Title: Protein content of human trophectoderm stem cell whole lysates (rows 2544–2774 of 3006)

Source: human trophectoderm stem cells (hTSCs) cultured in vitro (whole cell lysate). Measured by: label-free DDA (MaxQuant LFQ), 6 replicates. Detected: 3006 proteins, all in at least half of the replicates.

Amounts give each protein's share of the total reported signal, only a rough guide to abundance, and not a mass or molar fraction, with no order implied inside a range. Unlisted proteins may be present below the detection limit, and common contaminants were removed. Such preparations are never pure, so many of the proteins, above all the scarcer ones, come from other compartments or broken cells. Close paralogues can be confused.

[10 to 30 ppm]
- Alanine--tRNA ligase, mitochondrial (AARS2) [Q5JTZ9] | annotated in: mitochondrion
- Alanyl-tRNA editing protein Aarsd1 (AARSD1) [Q9BTE6] | annotated in: cytoplasm
- Protein AATF (AATF) [Q9NY61] | annotated in: nucleus and nucleolus
- Protein argonaute-2 (AGO2) [Q9UKV8] | annotated in: cytoplasm and p-body
- A-kinase anchor protein 8-like (AKAP8L) [Q9ULX6] | annotated in: nucleus and pml body
- E3 ubiquitin-protein ligase AMFR (AMFR) [Q9UKV5] | annotated in: endoplasmic reticulum
- Ankyrin repeat and LEM domain-containing protein 2 (ANKLE2) [Q86XL3] | annotated in: endoplasmic reticulum
- RNA helicase aquarius (AQR) [O60306] | annotated in: nucleus and nucleoplasm
- Armadillo repeat-containing protein 6 (ARMC6) [Q6NXE6]
- Arylsulfatase A (ARSA) [P15289] | annotated in: endoplasmic reticulum and lysosome
- Outer mitochondrial transmembrane helix translocase (ATAD1) [Q8NBU5] | annotated in: mitochondrion and peroxisome
- Beta-1,4-galactosyltransferase 1 (B4GALT1) [P15291] | annotated in: Golgi and cell membrane
- BAR/IMD domain-containing adapter protein 2 (BAIAP2) [Q9UQB8] | annotated in: cytoplasm and membrane
- Soluble calcium-activated nucleotidase 1 (CANT1) [Q8WVQ1] | annotated in: endoplasmic reticulum and Golgi
- Coiled-coil domain-containing protein 12 (CCDC12) [Q8WUD4]
- Coiled-coil domain-containing protein 22 (CCDC22) [O60826] | annotated in: endosome and cytoplasm
- Copper chaperone for superoxide dismutase (CCS) [O14618] | annotated in: cytoplasm
- Cyclin-dependent kinase 5 (CDK5) [Q00535] | annotated in: cytoplasm and nucleus
- Cyclin-dependent kinase 9 (CDK9) [P50750] | annotated in: nucleus and cytoplasm
- Charged multivesicular body protein 4b (CHMP4B) [Q9H444] | annotated in: cytoplasm and cytosol
- Conserved oligomeric Golgi complex subunit 1 (COG1) [Q8WTW3] | annotated in: Golgi
- Coilin (COIL) [P38432] | annotated in: nucleus and cajal body
- Coronin-7 (CORO7) [P57737] | annotated in: Golgi and cytoplasmic vesicle
- Cleavage and polyadenylation specificity factor subunit 1 (CPSF1) [Q10570] | annotated in: nucleus and nucleoplasm
- mRNA-decapping enzyme 1A (DCP1A) [Q9NPI6] | annotated in: cytoplasm and p-body
- Probable ATP-dependent RNA helicase DDX41 (DDX41) [Q9UJV9] | annotated in: nucleus and cytoplasm
- Putative ATP-dependent RNA helicase DHX57 (DHX57) [Q6P158]
- Mitochondrial import inner membrane translocase subunit TIM14 (DNAJC19) [Q96DA6] | annotated in: mitochondrion
- 5-hydroxymethyl-dUMP N-hydrolase (DNPH1) [O43598] | annotated in: cytoplasm and nucleus
- Enhancer of mRNA-decapping protein 3 (EDC3) [Q96F86] | annotated in: cytoplasm and p-body
- Endoplasmic reticulum-Golgi intermediate compartment protein 2 (ERGIC2) [Q96RQ1] | annotated in: endoplasmic reticulum and Golgi
- FAS-associated factor 1 (FAF1) [Q9UNN5] | annotated in: nucleus
- Constitutive coactivator of peroxisome proliferator-activated receptor gamma (FAM120B) [Q96EK7] | annotated in: nucleus
- F-box/LRR-repeat protein 18 (FBXL18) [Q96ME1]
- Peptidyl-prolyl cis-trans isomerase FKBP7 (FKBP7) [Q9Y680] | annotated in: endoplasmic reticulum
- Protein farnesyltransferase/geranylgeranyltransferase type-1 subunit alpha (FNTA) [P49354]
- FERM domain-containing protein 6 (FRMD6) [Q96NE9] | annotated in: cytoplasm and cell membrane
- Glutamate-rich WD repeat-containing protein 1 (GRWD1) [Q9BQ67] | annotated in: nucleus and nucleolus
- Glycogen synthase kinase-3 alpha (GSK3A) [P49840]
- Eukaryotic peptide chain release factor GTP-binding subunit ERF3B (GSPT2) [Q8IYD1] | annotated in: cytoplasm
- General transcription factor IIE subunit 1 (GTF2E1) [P29083] | annotated in: nucleus
- General transcription factor IIF subunit 2 (GTF2F2) [P13984] | annotated in: nucleus
- Histone deacetylase 1 (HDAC1) [Q13547] | annotated in: nucleus
- 3-hydroxyisobutyryl-CoA hydrolase, mitochondrial (HIBCH) [Q6NVY1] | annotated in: mitochondrion
- Hypoxia-inducible factor 1-alpha inhibitor (HIF1AN) [Q9NWT6] | annotated in: nucleus and cytoplasm
- Hydroxymethylglutaryl-CoA lyase, mitochondrial (HMGCL) [P35914] | annotated in: mitochondrion and peroxisome
- Hsp70-binding protein 1 (HSPBP1) [Q9NZL4]
- Isoamyl acetate-hydrolyzing esterase 1 homolog (IAH1) [Q2TAA2]
- Ras GTPase-activating-like protein IQGAP3 (IQGAP3) [Q86VI3]
- E3 ubiquitin-protein ligase Itchy homolog (ITCH) [Q96J02] | annotated in: cell membrane and cytoplasm
- Lysine-specific histone demethylase 1A (KDM1A) [O60341] | annotated in: nucleus and chromosome
- Dyslexia-associated protein KIAA0319-like protein (KIAA0319L) [Q8IZA0] | annotated in: cytoplasmic granule membrane and Golgi
- KRR1 small subunit processome component homolog (KRR1) [Q13601] | annotated in: nucleus and nucleolus
- Ribosomal biogenesis protein LAS1L (LAS1L) [Q9Y4W2] | annotated in: nucleus and nucleolus
- LIM and cysteine-rich domains protein 1 (LMCD1) [Q9NZU5] | annotated in: cytoplasm and nucleus
- E3 ubiquitin-protein ligase LRSAM1 (LRSAM1) [Q6UWE0] | annotated in: cytoplasm
- Protein LSM14 homolog B (LSM14B) [Q9BX40] | annotated in: cytoplasm and cytoplasmic ribonucleoprotein granule
- Microtubule-associated protein RP/EB family member 2 (MAPRE2) [Q15555] | annotated in: cytoplasm and cytoskeleton
- Neprilysin (MME) [P08473] | annotated in: cell membrane
- Multiple PDZ domain protein (MPDZ) [O75970] | annotated in: cell membrane and apical cell membrane
- U3 small nucleolar ribonucleoprotein protein MPP10 (MPHOSPH10) [O00566] | annotated in: nucleus and nucleolus
- Methylthioribose-1-phosphate isomerase (MRI1) [Q9BV20] | annotated in: nucleus and cytoplasm
- Large ribosomal subunit protein bL17m (MRPL17) [Q9NRX2] | annotated in: mitochondrion
- Large ribosomal subunit protein uL3m (MRPL3) [P09001] | annotated in: mitochondrion
- Small ribosomal subunit protein mS40 (MRPS18B) [Q9Y676] | annotated in: mitochondrion
- Small ribosomal subunit protein bS21m (MRPS21) [P82921] | annotated in: mitochondrion
- Small ribosomal subunit protein mS23 (MRPS23) [Q9Y3D9] | annotated in: mitochondrion
- Phosphatidylinositol-3,5-bisphosphate 3-phosphatase MTMR6 (MTMR6) [Q9Y217] | annotated in: cytoplasm and endoplasmic reticulum
- Nuclear receptor coactivator 5 (NCOA5) [Q9HCD5] | annotated in: nucleus
- NADH dehydrogenase [ubiquinone] 1 alpha subcomplex subunit 11 (NDUFA11) [Q86Y39] | annotated in: mitochondrion
- NADH dehydrogenase [ubiquinone] 1 alpha subcomplex subunit 5 (NDUFA5) [Q16718] | annotated in: mitochondrion
- Nidogen-2 (NID2) [Q14112] | annotated in: secreted and extracellular space
- Cancer-related nucleoside-triphosphatase (NTPCR) [Q9BSD7]
- Cytosolic Fe-S cluster assembly factor NUBP2 (NUBP2) [Q9Y5Y2] | annotated in: nucleus and cytoplasm
- Inositol polyphosphate 5-phosphatase OCRL (OCRL) [Q01968] | annotated in: cytoplasmic vesicle and phagosome membrane
- Partitioning defective 3 homolog (PARD3) [Q8TEW0] | annotated in: cytoplasm and endomembrane system
- Platelet-derived growth factor receptor alpha (PDGFRA) [P16234] | annotated in: cell membrane and cell projection
- PDZ and LIM domain protein 2 (PDLIM2) [Q96JY6] | annotated in: cytoplasm and nucleus
- Protein pelota homolog (PELO) [Q9BRX2] | annotated in: cytoplasm
- Phosphatidylinositol 5-phosphate 4-kinase type-2 gamma (PIP4K2C) [Q8TBX8] | annotated in: endoplasmic reticulum and cytoplasm
- DNA polymerase epsilon subunit 3 (POLE3) [Q9NRF9] | annotated in: nucleus
- Peptidyl-prolyl cis-trans isomerase D (PPID) [Q08752] | annotated in: cytoplasm and nucleus
- Serine/threonine-protein phosphatase 4 regulatory subunit 1 (PPP4R1) [Q8TF05]
- Phosphoribosyl pyrophosphate synthase-associated protein 1 (PRPSAP1) [Q14558]
- Protein tyrosine phosphatase type IVA 2 (PTP4A2/PTP4A1) [Q12974] | annotated in: cell membrane and early endosome
- Queuine tRNA-ribosyltransferase catalytic subunit 1 (QTRT1) [Q9BXR0] | annotated in: cytoplasm and mitochondrion
- Ras-related protein Rab-3D (RAB3D) [O95716] | annotated in: cell membrane
- Ras-related protein Rab-4A (RAB4A) [P20338] | annotated in: membrane and cytoplasm
- Ras-related C3 botulinum toxin substrate 2 (RAC2) [P15153] | annotated in: cytoplasm
- RanBP-type and C3HC4-type zinc finger-containing protein 1 (RBCK1) [Q9BYM8]
- RNA-binding protein 42 (RBM42) [Q9BTD8] | annotated in: nucleus and cytoplasm
- RNA-binding protein with multiple splicing (RBPMS) [Q93062] | annotated in: nucleus and cytoplasm
- Regulator of G-protein signaling 20 (RGS20) [O76081] | annotated in: membrane and nucleus
- Rho family-interacting cell polarization regulator 1 (RIPOR1) [Q6ZS17] | annotated in: cytoplasm and Golgi
- E3 ubiquitin-protein ligase BRE1A (RNF20) [Q5VTR2] | annotated in: nucleus
- Putative ribosomal protein eL39-like 5 (RPL39P5/RPL39) [Q59GN2]
- Ribonuclease P protein subunit p30 (RPP30) [P78346] | annotated in: nucleus and nucleolus
- Ras-related GTP-binding protein B (RRAGB/RRAGA) [Q5VZM2] | annotated in: cytoplasm and lysosome
- Serine dehydratase-like (SDSL) [Q96GA7]
- Protein transport protein Sec61 subunit alpha isoform 1 (SEC61A1) [P61619] | annotated in: endoplasmic reticulum
- SH2 domain-containing protein 4A (SH2D4A) [Q9H788] | annotated in: cytoplasm
- Solute carrier family 12 member 7 (SLC12A7) [Q9Y666] | annotated in: cell membrane
- Long-chain fatty acid transport protein 4 (SLC27A4) [Q6P1M0] | annotated in: endoplasmic reticulum
- Proton-coupled zinc antiporter SLC30A9, mitochondrial (SLC30A9) [Q6PML9] | annotated in: mitochondrion and nucleus
- Synaptosomal-associated protein 29 (SNAP29) [O95721] | annotated in: cytoplasm and Golgi
- Sorting nexin-18 (SNX18) [Q96RF0] | annotated in: endomembrane system and endosome membrane
- Sorting nexin-27 (SNX27) [Q96L92] | annotated in: early endosome membrane and cytoplasm
- Sorting nexin-5 (SNX5) [Q9Y5X3] | annotated in: endosome and early endosome
- Surfeit locus protein 1 (SURF1) [Q15526] | annotated in: mitochondrion
- Symplekin (SYMPK) [Q92797] | annotated in: cytoplasm and cytoskeleton
- Antigen peptide transporter 2 (TAP2) [Q03519] | annotated in: endoplasmic reticulum
- TBC1 domain family member 13 (TBC1D13) [Q9NVG8] | annotated in: membrane and cytoplasm
- Testis-expressed protein 10 (TEX10) [Q9NXF1] | annotated in: nucleus and nucleoplasm
- Transcription factor A, mitochondrial (TFAM) [Q00059] | annotated in: mitochondrion
- THO complex subunit 2 (THOC2) [Q8NI27] | annotated in: nucleus and cytoplasm
- tRNA (guanine(6)-N(2))-methyltransferase THUMP3 (THUMPD3) [Q9BV44] | annotated in: cytoplasm
- Talin-2 (TLN2) [Q9Y4G6] | annotated in: cytoplasm and cell junction
- Transmembrane protein 209 (TMEM209) [Q96SK2] | annotated in: membrane and nucleus
- Dolichyl-diphosphooligosaccharide--protein glycosyltransferase subunit TMEM258 (TMEM258) [P61165] | annotated in: membrane and endoplasmic reticulum
- TATA element modulatory factor (TMF1) [P82094] | annotated in: cytoplasm and nucleus
- Torsin-1B (TOR1B) [O14657] | annotated in: endoplasmic reticulum and nucleus
- Thiopurine S-methyltransferase (TPMT) [P51580] | annotated in: cytoplasm
- Translocating chain-associated membrane protein 1 (TRAM1) [Q15629] | annotated in: endoplasmic reticulum
- tRNA (guanine(26)-N(2))-dimethyltransferase (TRMT1) [Q9NXH9] | annotated in: mitochondrion and nucleus
- Translin-associated protein X (TSNAX) [Q99598] | annotated in: cytoplasm and perinuclear region
- Ubiquitin-conjugating enzyme E2 variant 2 (UBE2V2) [Q15819]
- von Willebrand factor A domain-containing protein 8 (VWA8) [A3KMH1] | annotated in: mitochondrion and peroxisome
- WASH complex subunit 3 (WASHC3) [Q9Y3C0] | annotated in: early endosome
- WD repeat domain phosphoinositide-interacting protein 2 (WIPI2) [Q9Y4P8] | annotated in: preautophagosomal structure membrane
- Serine/threonine-protein kinase WNK1 (WNK1) [Q9H4A3] | annotated in: cytoplasm and nucleus
- Tyrosine--tRNA ligase, mitochondrial (YARS2) [Q9Y2Z4] | annotated in: mitochondrion
- Synaptobrevin homolog YKT6 (YKT6) [O15498] | annotated in: cytoplasm and cytosol
- Zinc finger CCCH domain-containing protein 14 (ZC3H14) [Q6PJT7] | annotated in: nucleus and cytoplasm

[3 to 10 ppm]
- Abl interactor 2 (ABI2) [Q9NYB9] | annotated in: cytoplasm and nucleus
- A disintegrin and metalloproteinase with thrombospondin motifs 19 (ADAMTS19) [Q8TE59] | annotated in: secreted and extracellular space
- Axin interactor, dorsalization-associated protein (AIDA) [Q96BJ3]
- Chitobiosyldiphosphodolichol beta-mannosyltransferase (ALG1) [Q9BT22] | annotated in: endoplasmic reticulum
- Arfaptin-2 (ARFIP2) [P53365] | annotated in: Golgi
- Rho guanine nucleotide exchange factor 18 (ARHGEF18) [Q6ZSZ5] | annotated in: cytoplasm and cytoskeleton
- Armadillo repeat-containing protein 10 (ARMC10) [Q8N2F6] | annotated in: endoplasmic reticulum and mitochondrion
- Armadillo repeat-containing X-linked protein 3 (ARMCX3) [Q9UH62] | annotated in: mitochondrion and cytoplasm
- Atlastin-2 (ATL2) [Q8NHH9] | annotated in: endoplasmic reticulum
- BRISC and BRCA1-A complex member 2 (BABAM2) [Q9NXR7] | annotated in: cytoplasm and nucleus
- 18S rRNA (guanine-N(7))-methyltransferase (BUD23) [O43709] | annotated in: nucleus and nucleoplasm
- Cyclin-K (CCNK) [O75909] | annotated in: nucleus
- CD2 antigen cytoplasmic tail-binding protein 2 (CD2BP2) [O95400] | annotated in: cytoplasm and nucleus
- Cyclin-dependent kinase 4 (CDK4) [P11802] | annotated in: cytoplasm and nucleus
- Carbohydrate sulfotransferase 14 (CHST14) [Q8NCH0] | annotated in: Golgi
- CCR4-NOT transcription complex subunit 2 (CNOT2) [Q9NZN8] | annotated in: cytoplasm and nucleus
- Conserved oligomeric Golgi complex subunit 5 (COG5) [Q9UP83] | annotated in: cytoplasm and cytosol
- Ubiquinone biosynthesis protein COQ9, mitochondrial (COQ9) [O75208] | annotated in: mitochondrion
- Serine/threonine-protein phosphatase CPPED1 (CPPED1) [Q9BRF8] | annotated in: cytoplasm
- Cleavage and polyadenylation specificity factor subunit 2 (CPSF2) [Q9P2I0] | annotated in: nucleus
- Beta-catenin-like protein 1 (CTNNBL1) [Q8WYA6] | annotated in: nucleus and cytoplasm
- Death-associated protein kinase 3 (DAPK3) [O43293] | annotated in: nucleus and pml body
- Probable ATP-dependent RNA helicase DDX52 (DDX52) [Q9Y2R4] | annotated in: nucleus and nucleolus
- Pre-mRNA-splicing factor ATP-dependent RNA helicase PRP16 (DHX38) [Q92620] | annotated in: nucleus
- Disks large-associated protein 5 (DLGAP5) [Q15398] | annotated in: nucleus and cytoplasm
- Zinc finger protein ubi-d4 (DPF2) [Q92785] | annotated in: nucleus and cytoplasm
- E3 ubiquitin-protein ligase DTX3L (DTX3L) [Q8TDB6] | annotated in: cytoplasm and nucleus
- EH domain-binding protein 1-like protein 1 (EHBP1L1) [Q8N3D4] | annotated in: endosome
- Probable RNA-binding protein EIF1AD (EIF1AD) [Q8N9N8] | annotated in: nucleus
- EMILIN-1 (EMILIN1) [Q9Y6C2] | annotated in: secreted and extracellular space
- Endonuclease domain-containing 1 protein (ENDOD1) [O94919] | annotated in: secreted
- Exosome complex component RRP43 (EXOSC8) [Q96B26] | annotated in: cytoplasm and nucleus
- Tumor necrosis factor receptor superfamily member 6 (FAS) [P25445] | annotated in: cell membrane and membrane raft
- Vesicle transport protein GOT1B (GOLT1B) [Q9Y3E0] | annotated in: Golgi
- GRIP1-associated protein 1 (GRIPAP1) [Q4V328] | annotated in: early endosome membrane and recycling endosome membrane
- Hydroxyacylglutathione hydrolase, mitochondrial (HAGH) [Q16775] | annotated in: mitochondrion and cytoplasm
- 3'-5' exoribonuclease HELZ2 (HELZ2) [Q9BYK8] | annotated in: cytoplasm
- Protein Hikeshi (HIKESHI) [Q53FT3] | annotated in: cytoplasm and cytosol
- Basement membrane-specific heparan sulfate proteoglycan core protein (HSPG2) [P98160] | annotated in: secreted and extracellular space
- Interferon-induced 35 kDa protein (IFI35) [P80217] | annotated in: cytoplasm and nucleus
- Importin-8 (IPO8) [O15397] | annotated in: cytoplasm and nucleus
- Inositol 1,4,5-trisphosphate-gated calcium channel ITPR2 (ITPR2) [Q14571] | annotated in: endoplasmic reticulum and cytoplasmic vesicle
- Bifunctional arginine demethylase and lysyl-hydroxylase JMJD6 (JMJD6) [Q6NYC1] | annotated in: nucleus and nucleoplasm
- Kinesin-like protein KIF1B (KIF1B) [O60333] | annotated in: cytoplasm and cytoskeleton
- Kin of IRRE-like protein 1 (KIRREL1) [Q96J84] | annotated in: cell membrane
- La-related protein 6 (LARP6) [Q9BRS8] | annotated in: cytoplasm and nucleus
- Lysophospholipid acyltransferase LPCAT4 (LPCAT4) [Q643R3] | annotated in: endoplasmic reticulum
- Protein LTV1 homolog (LTV1) [Q96GA3] | annotated in: cytoplasm
- Lumican (LUM) [P51884] | annotated in: secreted and extracellular space
- Mitotic spindle assembly checkpoint protein MAD1 (MAD1L1) [Q9Y6D9] | annotated in: nucleus and chromosome
- Endoplasmic reticulum mannosyl-oligosaccharide 1,2-alpha-mannosidase (MAN1B1) [Q9UKM7] | annotated in: endoplasmic reticulum
- Dual specificity mitogen-activated protein kinase kinase 4 (MAP2K4) [P45985] | annotated in: cytoplasm and nucleus
- Methyltransferase-like 26 (METTL26) [Q96S19]
- Microfibrillar-associated protein 1 (MFAP1) [P55081] | annotated in: nucleus
- Large ribosomal subunit protein uL14m (MRPL14) [Q6P1L8] | annotated in: mitochondrion
- NAD kinase 2, mitochondrial (NADK2) [Q4G0N4] | annotated in: mitochondrion
- Alpha-N-acetylglucosaminidase (NAGLU) [P54802] | annotated in: lysosome
- NADH dehydrogenase [ubiquinone] 1 beta subcomplex subunit 6 (NDUFB6) [O95139] | annotated in: mitochondrion
- Negative elongation factor C/D (NELFCD) [Q8IXH7] | annotated in: nucleus
- NPC intracellular cholesterol transporter 2 (NPC2) [P61916] | annotated in: secreted and endoplasmic reticulum
- Neuropilin-2 (NRP2) [O60462] | annotated in: membrane and secreted
- Oxidized purine nucleoside triphosphate hydrolase (NUDT1) [P36639] | annotated in: cytoplasm and cytosol
- Nucleolar and spindle-associated protein 1 (NUSAP1) [Q9BXS6] | annotated in: cytoplasm and nucleus
- Protein OS-9 (OS9) [Q13438] | annotated in: endoplasmic reticulum
- Pappalysin-1 (PAPPA) [Q13219] | annotated in: secreted
- Pyruvate carboxylase, mitochondrial (PC) [P11498] | annotated in: mitochondrion
- Peroxisomal biogenesis factor 19 (PEX19) [P40855] | annotated in: cytoplasm and peroxisome
- DNA-directed RNA polymerase II subunit RPB9 (POLR2I) [P36954] | annotated in: nucleus and nucleolus
- Periostin (POSTN) [Q15063] | annotated in: Golgi and secreted
- Protein phosphatase 1 regulatory subunit 21 (PPP1R21) [Q6ZMI0] | annotated in: early endosome
- Prolyl endopeptidase-like (PREPL) [Q4J6C6] | annotated in: cytoplasm and cytosol
- Phosphatidylserine synthase 2 (PTDSS2) [Q9BVG9] | annotated in: endoplasmic reticulum
- Sulfhydryl oxidase 2 (QSOX2) [Q6ZRP7] | annotated in: membrane and secreted
- Rab GTPase-binding effector protein 2 (RABEP2) [Q9H5N1] | annotated in: cytoplasm and early endosome
- Ran-binding protein 9 (RANBP9) [Q96S59] | annotated in: cytoplasm and nucleus
- RNA binding protein fox-1 homolog 2 (RBFOX2) [O43251] | annotated in: nucleus and cytoplasm
- Retinol dehydrogenase 14 (RDH14) [Q9HBH5]
- Reticulophagy regulator 3 (RETREG3) [Q86VR2] | annotated in: endoplasmic reticulum
- Scavenger receptor class B member 1 (SCARB1) [Q8WTV0] | annotated in: cell membrane and membrane
- Histone-lysine N-methyltransferase SETD7 (SETD7) [Q8WTS6] | annotated in: nucleus and chromosome
- Serine palmitoyltransferase 2 (SPTLC2) [O15270] | annotated in: endoplasmic reticulum
- Phosphatidate cytidylyltransferase, mitochondrial (TAMM41) [Q96BW9] | annotated in: mitochondrion
- TBC1 domain family member 10B (TBC1D10B) [Q4KMP7] | annotated in: cytoplasm and cell membrane
- Metalloproteinase inhibitor 2 (TIMP2) [P16035] | annotated in: secreted
- Thioredoxin-related transmembrane protein 1 (TMX1) [Q9H3N1] | annotated in: endoplasmic reticulum and mitochondrion
- Transportin-3 (TNPO3) [Q9Y5L0] | annotated in: nucleus and cytoplasm
- TOX high mobility group box family member 2 (TOX2/TOX3/TOX4) [Q96NM4] | annotated in: nucleus
- Tumor protein p63-regulated gene 1-like protein (TPRG1L) [Q5T0D9] | annotated in: cytoplasmic vesicle and secretory vesicle
- Ceramide glucosyltransferase (UGCG) [Q16739] | annotated in: Golgi
- Regulator of nonsense transcripts 2 (UPF2) [Q9HAU5] | annotated in: cytoplasm and perinuclear region
- Ubiquinol-cytochrome c reductase complex assembly factor 2 (UQCC2) [Q9BRT2] | annotated in: mitochondrion
- Guanine nucleotide exchange factor VAV2 (VAV2) [P52735]
- Intermembrane lipid transfer protein VPS13C (VPS13C) [Q709C8] | annotated in: mitochondrion and lipid droplet
- Vacuolar protein sorting-associated protein 16 homolog (VPS16) [Q9H269] | annotated in: late endosome membrane and lysosome
- Vacuolar protein sorting-associated protein 45 (VPS45) [Q9NRW7] | annotated in: Golgi and endosome membrane
- Serine/threonine-protein kinase VRK2 (VRK2) [Q86Y07] | annotated in: cytoplasm and endoplasmic reticulum
- WD repeat-containing protein 74 (WDR74) [Q6RFH5] | annotated in: nucleus and nucleolus
- WD repeat-containing protein 75 (WDR75) [Q8IWA0] | annotated in: nucleus and nucleolus